# Os04g0671700 protein (Os04g0671700), Oryza sativa

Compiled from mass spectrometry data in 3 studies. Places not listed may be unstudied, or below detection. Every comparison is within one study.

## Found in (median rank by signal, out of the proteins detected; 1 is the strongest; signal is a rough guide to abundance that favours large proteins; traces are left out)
* seed: no. 650 of 6000 (1 study)
* leaf: no. 1500 of 7700 (2 studies, 820 to 2100)
* cultured cells: no. 1300 of 1900 (1 study)

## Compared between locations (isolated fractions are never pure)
* Oryza sativa; seed vs leaf: 1.7-fold higher (n=3)